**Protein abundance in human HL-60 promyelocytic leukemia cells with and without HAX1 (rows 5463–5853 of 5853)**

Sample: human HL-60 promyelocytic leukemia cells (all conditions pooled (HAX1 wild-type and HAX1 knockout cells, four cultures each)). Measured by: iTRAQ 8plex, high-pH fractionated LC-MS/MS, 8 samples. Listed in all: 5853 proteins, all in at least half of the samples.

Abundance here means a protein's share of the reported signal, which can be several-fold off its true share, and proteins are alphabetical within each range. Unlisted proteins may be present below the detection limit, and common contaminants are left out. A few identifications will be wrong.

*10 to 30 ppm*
* ABHD5
* ACBD5
* AGPAT1
* AHNAK2
* AKAP10
* AP3M2
* APTX
* ARHGEF17
* ARL13B
* ATAT1
* ATG16L1
* ATP1A3
* BCAP29
* BDH2
* BMI1/PCGF2
* BSDC1
* C17orf75
* C2CD2L
* C9orf40
* CALCOCO1
* CCNDBP1
* CCNL1
* CD37
* CD55
* CD99L2
* CENPN
* CEP44
* CHSY1
* CLK1
* CMTM6
* CORO2A
* COX18
* CPAP
* CRTC1
* CRTC2
* DAAM1
* DCUN1D3
* DENND4C
* DGLUCY
* DTWD2
* DTX3L
* DUS2
* EMC9
* FAM53B
* FBXO28
* FOSL2
* GEMIN6
* GFM2
* GFOD1/GFOD2
* GGPS1
* GPR183
* GTF2H5
* HDAC8
* HSDL1
* IPCEF1/CNK3/IPCEF1
* JUP
* KCTD20
* KLHL11
* KLHL12
* LACTB
* LYL1
* MAFG
* MARCHF7
* MAST3
* MCEE
* MED16
* MEN1
* MLLT6
* MMGT1
* MYL6B
* NARF
* NCKAP5L
* NDUFA2
* NEK3
* NEK4
* NFKBIB
* NSD3
* OAF
* PAIP2
* PANX1
* PARP16
* PDE6D
* PHKG2
* PI4K2B
* PIGQ
* POLR2I
* POLR3G
* POM121
* PPP2R2D
* PRTN3
* PTPRG
* Uncharacterized protein FLJ45252 (Q6ZSR9)
* RAB23
* RAB7B
* RDH10
* RGPD3
* RGS14
* RIMOC1
* RNF34
* RNPC3
* RTN2
* S100A6
* SCAMP1
* SEC11C
* SETD1B
* SIN3B
* SIX4/SIX5
* SLC12A4/SLC12A6/SLC12A5
* SLC5A3
* SLC7A6
* SPOP
* SREBF2
* STAB1
* STX17
* SZT2
* TAB2
* TAF11
* TBCK
* TGDS
* TLK1
* TM9SF1
* TMEM131
* TMEM160
* TOE1
* TTC3
* UQCRH
* USP42
* YIF1B
* ZBTB44
* ZCCHC4
* ZCCHC7
* ZMYM1

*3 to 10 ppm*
* AEBP2
* AGPAT2
* AIDA
* ALG6
* ANKRD10
* ANKRD13D
* ANKRD50
* AP4M1
* APOL2
* ARHGAP9
* ARK2N
* ATP5IF1
* ATP9B
* B4GALT1
* BARD1
* BLTP3A
* BMP1
* BOLA3
* BORCS5
* BORCS6
* BRCA2
* BRIP1
* C15orf40
* C18orf21
* C19orf53
* C1D
* CAMKMT
* CAST
* CCDC13
* CDC34
* CENPH
* CENPO
* CENPS
* CENPT
* CEP152
* CHD3
* CHD9
* CHPF2
* CINP
* CMC1
* CNOT6L/CNOT6
* CNPY4
* COCH
* COPRS
* CORO1B
* CRK
* CRTC3
* DAG1
* DCAF15
* DCAF4
* DENND10/DENND10P1
* DEPDC7
* DGUOK
* DIP2A
* DIXDC1
* DNAH6
* DNAJB2
* DNAJC12
* DPY19L3
* ELP5
* EMB
* ENPP4
* EPHB4/EPHB3
* FAM118A
* FAM20B
* FANCL
* FBRS
* FBXW11
* FBXW9
* FCHO1
* FGFR1OP2
* FNDC3B
* FRMD8/FRMD8P1
* GALNS
* GEN1
* GFI1/GFI1B
* GGCX
* GOLM2
* GPBP1L1
* GPS2
* GTPBP6
* H3-3A
* HACD4
* HAX1
* HDAC5
* HECTD4
* HELB
* HELZ2
* HHEX
* HOXA10
* ICMT
* IFRD1
* IFT22
* INTS15
* INTS6L
* KCMF1
* KHNYN
* KLHL18
* KSR1
* LAGE3
* LIN54
* LMF2
* LMO7
* LRR1
* LRRC42
* LSP1
* MAN1A2
* MAPK12
* MARCHF6
* MCUR1
* MED31
* METTL16
* MGAM
* MIB1
* MICU1
* MLXIP
* MRGBP
* MRM3
* MRPL14
* MRPL52
* MRTFA
* MTHFR
* MTO1
* NADK
* NAGLU
* NCOA4
* NDRG1
* NFKBIA
* NFXL1
* NFYA
* NMI
* NOL4L/NOL4
* NR2C2
* NR2C2AP
* OSBPL11
* PAAT
* PAK1
* PDSS2
* PEX1
* PHF20
* PHKA2
* PI4K2A
* PIGN
* PIGO
* PIK3CB
* PLAU
* POC5
* POLQ
* PPP1R13L
* PREX1
* PSRC1
* PTAR1
* PTMS
* QSER1
* RAD9A
* RAF1
* RAI1
* RALGAPA1
* RASAL2
* RBFA
* RELL1
* RLIM
* RNASEL
* RNF170
* RPGRIP1L
* RPS27L
* RYBP
* S100B
* SAMSN1
* SCARB2
* SCYL3
* SDF2
* SFXN5
* SH3BP5L
* SIK2
* SIPA1L3
* SLC5A6
* SLC66A2
* SLC7A6OS
* SMAD5
* SMYD3
* SNX15
* SNX33
* SNX4
* SORBS3
* SOX12
* SP2
* SPRYD4
* STBD1
* SYNJ1
* TADA2B
* TAP1
* TBC1D9B
* TCP11L1
* TENT5C
* TINF2
* TLCD1
* TMEM115
* TMEM120A
* TMEM68
* TP53BP2
* TPCN1
* TPST2
* TRAF7
* TRIM36
* TTYH3
* TUBGCP6
* TWSG1
* UBE3D
* UBN2
* UIMC1
* ULK3
* VPS13D
* WDCP
* WDR24
* WIPF2
* WRAP53
* XPR1
* YDJC
* ZBTB40
* ZBTB43
* ZBTB7A
* ZC3H12D
* ZC4H2
* ZCCHC17
* ZFAND6
* ZFPL1
* ZNF131
* ZNF462
* ZNF609
* ZNHIT3
* ZUP1

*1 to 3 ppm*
* ACYP2
* AVEN
* BACH1
* BLVRB
* CARD6
* CTNNAL1
* DGKE
* DOCK10
* FIRRM
* LIN7A
* MALT1
* MCM10
* MPLKIP
* MSANTD2
* NOL3
* PMM1
* RAD51AP1
* RELCH
* RNF146
* RPAP2
* RPGR
* ZBTB1
* ZBTB17
* ZNF687

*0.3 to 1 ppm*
* IFT88
* PLEKHO1
* PUS10